# HNF1B – Hepatocyte nuclear factor 1-beta in Homo sapiens

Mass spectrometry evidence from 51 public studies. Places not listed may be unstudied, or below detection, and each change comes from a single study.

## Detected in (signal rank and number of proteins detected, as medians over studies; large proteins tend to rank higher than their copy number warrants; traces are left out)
hESC-derived organoids — #1400 of 7200 (1 study)
JHOC-5 cells — #2200 of 6900 (2 studies, 1000 to 3400)
ovarian carcinoma — #1900 of 4400 (1 study)
exocrine pancreas — #2200 of 5800 (2 studies, 1600 to 2800)
HK-2 cells (Homo sapiens with Severe acute respiratory syndrome coronavirus 2) — #2200 of 4300 (1 study)
HUVEC-CS cells — #2600 of 5900 (1 study)
stem cell-derived islets — #2400 of 4700 (1 study)
kidney — #2800 of 6400 (1 study)
Caco-2 cells — #3100 of 7400 (1 study)
proximal tubular epithelial cells — #2900 of 6400 (1 study)
Caco-2 cells (Homo sapiens with Severe acute respiratory syndrome coronavirus 2) — #3200 of 7400 (1 study)
kidney organoids — #2300 of 3500 (1 study)
Calu-3 cells — #3400 of 7400 (2 studies, 2300 to 4600)
A549 cells (Homo sapiens with Influenza A virus) — #3800 of 8800 (2 studies, 1800 to 5800)
HMC3 cells — #3800 of 8100 (2 studies, 3500 to 4100)
pancreas — #3500 of 6200 (1 study)
RCC4 cells — #3600 of 6300 (1 study)
IGROV1 cells — #3400 of 5200 (1 study)
pancreatic islets — #4200 of 6900 (1 study)
BE(2)-C cells — #4300 of 7400 (1 study)
trophectoderm-like cells — #4800 of 8600 (1 study)
Huh7 cells — #5000 of 9000 (4 studies, 2100 to 6700)
Calu-3 cells (Homo sapiens with Severe acute respiratory syndrome coronavirus 2) — #4500 of 7400 (3 studies, 2800 to 4700)
HCT116 cells — #4800 of 8500 (2 studies, 3700 to 6000)
OPM-2 cells — #4900 of 8100 (1 study)
ovarian clear cell carcinoma cells — #4200 of 6100 (1 study)
HUVEC — #4400 of 6500 (1 study)
A549 cells — #5000 of 8000 (7 studies, 1200 to 6300)
HT-29 cells — #5400 of 9400 (2 studies, 4900 to 6000)
A-498 cells — #5000 of 7400 (1 study)
renal proximal tubular epithelial cells (Homo sapiens with BK polyomavirus) — #5200 of 7500 (1 study)
LP-1 cells — #5600 of 8100 (1 study)

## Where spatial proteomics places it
nucleus — NCI-H727 cells

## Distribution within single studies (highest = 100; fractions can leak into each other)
CCRF-SB cells 100, COG-LL-356h cells 60, LC4-1 cells 13, RPMI-8402 cells 12, down to MN-60 cells 6
HLE cells 100, HLF cells 83, PH5CH hepatocytes 66, PLC/PRF/5 cells 62, down to HepG2 cells 1
HLE cells 100, HLF cells 83, PH5CH cells 66, PLC/PRF/5 cells 62, down to HepG2 cells 1

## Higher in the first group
gefitinib-resistant HCC827/GR vs parental HCC827 [human HCC827 lung adenocarcinoma cells]: 5.7x (n=3)
day 4 of differentiation vs day 0 iPSCs [human Ff-I01 iPSCs differentiated into hepatocyte-like cells in 2D culture]: 2.9x (n=2)
day 7 of differentiation vs day 0 iPSCs [human Ff-I01 iPSCs differentiated into hepatocyte-like cells in 2D culture]: 4.3x (n=3)
day 9 of differentiation vs day 0 iPSCs [human Ff-I01 iPSCs differentiated into hepatocyte-like cells in 2D culture]: 11x (n=3)
day 11 of differentiation vs day 0 iPSCs [human Ff-I01 iPSCs differentiated into hepatocyte-like cells in 2D culture]: 10x (n=3); this study has 3 more such comparisons
day 59 duct-like organoids vs day 13 pancreatic progenitors [pancreatic cells differentiated in vitro from human embryonic stem cell line HUES8]: 1.4x (n=3)

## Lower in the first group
bleomycin (60 ug/mL, 72 h) vs DMSO control [human A549 lung adenocarcinoma cells]: 1.5x (n=5)
cisplatin vs dimethylformamide vehicle [human A549 lung carcinoma cells]: 1.6x (n=5)
alpha variant SARS-CoV-2 (3 days) vs not infected [human Calu-3 lung adenocarcinoma cells]: 1.3x (n=3)
alpha variant SARS-CoV-2 (7 days) vs not infected [human Calu-3 lung adenocarcinoma cells]: 1.5x (n=3)
50 µM mitragynine (24 h) vs DMSO vehicle [human HT-29 colorectal adenocarcinoma cells]: quantified only in vehicle control (n=5)
Zika virus infection vs mock, in empty-vector control cells [human Huh7.5 hepatoma cells transduced with lentivirus]: 2.9x (n=4)
dengue virus 2 infection vs mock, in empty-vector control cells [human Huh7.5 hepatoma cells transduced with lentivirus]: 3.2x (n=5)
IFN-γ (48 h) vs no IFN-γ, both with negative control siRNA [human NCI-H1944 lung adenocarcinoma cells]: 1.9x (n=3)
2% DMSO vs N2B27 medium without DMSO [human naive pluripotent stem cells differentiated in 2D culture toward trophectoderm]: 1.9x

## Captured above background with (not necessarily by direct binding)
SUMO2/3 pull-down vs IgG control pull-down, vehicle-treated [RIME chromatin pull-downs from human VCaP cells]: quantified only in SUMO DMSO vehicle (n=3)
AR pull-down vs normal rabbit serum control pull-down, both with DHT for 2 h [RIME chromatin pull-downs from human VCaP cells]: quantified only in AR DMSO DHT (n=3)

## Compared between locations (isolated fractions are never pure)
HepG2 cells vs PH5CH hepatocytes [Homo sapiens]: 180x lower (n=3)
ductal organoids vs exocrine tissue [Homo sapiens]: 9.2x lower (n=2)
islets vs exocrine tissue, non-pregnant [Homo sapiens]: 1.8x lower (n=6)